== Brain phospholipids in Cre-positive Plp1-iCKO-Myrf mice fed Sob-AM2 versus control chow, 18 weeks after tamoxifen ==

Cre-positive Plp1-iCKO-Myrf mice demyelinate after tamoxifen deletes Myrf, a transcription factor that maintains myelin, from mature oligodendrocytes. From 2 weeks after tamoxifen these mice were fed chow containing Sob-AM2 or control chow. Sob-AM2 is a brain-penetrant prodrug of the thyroid hormone receptor agonist sobetirome, intended to promote remyelination. Whole brains were compared 18 weeks after tamoxifen.

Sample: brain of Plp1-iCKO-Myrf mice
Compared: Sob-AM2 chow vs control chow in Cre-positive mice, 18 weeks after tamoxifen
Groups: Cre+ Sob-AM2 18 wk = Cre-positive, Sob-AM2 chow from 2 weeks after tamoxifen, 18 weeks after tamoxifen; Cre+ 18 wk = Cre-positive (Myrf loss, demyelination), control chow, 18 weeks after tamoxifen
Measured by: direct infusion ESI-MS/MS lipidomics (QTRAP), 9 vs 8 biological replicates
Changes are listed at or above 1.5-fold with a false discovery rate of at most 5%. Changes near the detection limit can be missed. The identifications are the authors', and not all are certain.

Of 282 compounds tested, 3 were higher and 4 lower in “Cre+ Sob-AM2 18 wk” than in “Cre+ 18 wk”.

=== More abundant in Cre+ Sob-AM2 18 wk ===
PE 40:5: 7.2×, 9/9 agree; PS 40:5: 4×, 9/9 agree; PE 34:4: 3.4×, 8/8 agree.

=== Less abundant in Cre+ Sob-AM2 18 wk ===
PI 38:3: 4.5×, 8/8 agree; PE 38:3: 3.8×, 8/8 agree; PS 42:11: 2.8×, 7/8 agree; PI 38:1: 2.3×, 8/9 agree.

A handful of species pass the test. PI 38:3, PE 38:3, PS 42:11 and PI 38:1 are lower, and PE 40:5, PS 40:5 and PE 34:4 are higher with treatment.